Targeted ceramide and sphingoid base panel in human plasma from middle-aged and older adults

Plasma was drawn from men and women aged 45–79 who had no clinical cardiovascular disease but showed reduced endothelium-dependent dilation. These samples were taken at baseline from participants later given an inert placebo in a 12-week randomized trial of oral curcumin, a turmeric polyphenol. A targeted method measured a small panel of ceramides with different acyl chains, along with sphingosine, sphinganine and sphingosine-1-phosphate (S1P).

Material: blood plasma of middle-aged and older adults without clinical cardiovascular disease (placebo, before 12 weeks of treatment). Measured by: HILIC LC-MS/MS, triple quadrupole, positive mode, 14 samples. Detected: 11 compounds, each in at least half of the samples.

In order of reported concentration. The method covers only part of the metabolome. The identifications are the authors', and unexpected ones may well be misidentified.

1. Cer with a 24:0 acyl chain
2. Cer with a 24:1 acyl chain
3. S1P
4. Cer with a 16:0 acyl chain
5. Cer 18:1;O2/22:0
6. Cer with a 20:0 acyl chain
7. Cer with a 18:0 acyl chain
8. Sphingosine
9. Cer with a 14:0 acyl chain
10. Sphinganine
11. Cer with a 18:1 acyl chain

Cer 24:0 and Cer 24:1 lead the panel, with Cer 24:0 well ahead of Cer 24:1; S1P comes next, followed by Cer 16:0 and Cer 22:0. The dominance of very-long-chain ceramides is typical of circulating ceramides, which are carried mainly on lipoproteins. The free sphingoid bases and the 14:0 and 18:1 ceramides are minor.